Felis catus PFKL (ATP-dependent 6-phosphofructokinase)

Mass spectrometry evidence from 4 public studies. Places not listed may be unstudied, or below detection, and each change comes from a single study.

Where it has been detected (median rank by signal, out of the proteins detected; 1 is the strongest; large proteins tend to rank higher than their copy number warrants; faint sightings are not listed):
renal medulla: no. 320 of 2400 (1 study)
brain: no. 410 of 1300 (1 study)
renal cortex: no. 980 of 2600 (1 study)
oocytes: no. 1300 of 3200 (1 study)
connective tissue: no. 1100 of 1800 (1 study)